## CL 74:7

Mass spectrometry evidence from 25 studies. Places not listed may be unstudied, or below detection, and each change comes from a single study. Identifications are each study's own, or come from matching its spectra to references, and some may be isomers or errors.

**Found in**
* retina (Mus musculus)	3 studies
* sciatic nerve (Mus musculus)	3 studies
* blood plasma (Homo sapiens)	2 studies
* kidney (Mus musculus)	2 studies
* Huh7 cells (Homo sapiens)	1 study
* Huh-7 Lok cells (Homo sapiens)	1 study
* GSC 8-11 cells (Homo sapiens)	1 study
* skeletal muscle (Homo sapiens)	1 study
* muscle (Homo sapiens)	1 study
* liver (Homo sapiens)	1 study
* BT-549 cells (Homo sapiens)	1 study
* A375 cells (Homo sapiens)	1 study
* HT-1080 cells (Homo sapiens)	1 study
* blood plasma (Mus musculus)	1 study
* dorsal root ganglion (Mus musculus)	1 study
* skeletal muscle (Mus musculus)	1 study
* heart (Mus musculus)	1 study
* inguinal adipose tissue (Mus musculus)	1 study
* perigonadal adipose tissue (Mus musculus)	1 study
* liver (Mus musculus)	1 study
* brain (Mus musculus)	1 study
* cultured cells (Mycoplasma mycoides)	1 study
* distal colon (Rattus norvegicus)	1 study
* colon (Rattus norvegicus)	1 study
* intestinal neoplasm (Rattus norvegicus)	1 study

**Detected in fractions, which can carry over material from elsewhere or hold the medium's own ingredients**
* heart, mitochondria (Mus musculus)	1 study
* gastrocnemius muscle, mitochondria (Rattus norvegicus)	1 study

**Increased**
* human A375 melanoma cells; vemurafenib-resistant vs parental: 1.6-fold (n=4)
* colon of rats; fish oil vs control: 1.6-fold (n=3)
* heart of 75-day-old mice; high fat diet vs control diet, in CHCHD10 S55L heterozygous mice: 1.6-fold (n=8)
* heart of 75-day-old mice; high fat diet vs control diet, in wild-type mice: 1.8-fold (n=8)
* sciatic nerve of mice; db/db diabetic vs db/m control: 1.8-fold (n=5)
* sciatic nerve of male C57BL/6 mice; high-fat diet vs control diet, at 16 weeks: 1.7-fold (n=10)

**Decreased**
* human A375 melanoma cells; ranolazine vs no ranolazine, in vemurafenib-resistant cells: 2-fold (n=4)
* distal colon of rats; fish oil vs no fish oil, without tumor: 2.1-fold (n=3)
* liver biopsies from human patients; cirrhosis vs normal liver: 2-fold (n=20)
* thioglycollate-elicited peritoneal macrophages of male mice; high cholesterol/high fat diet vs normal diet, both wild type: 2.6-fold (n=9)
* thioglycollate-elicited peritoneal macrophages of male mice; high cholesterol/high fat diet vs normal diet, both Ldlr knockout: 3-fold (n=9)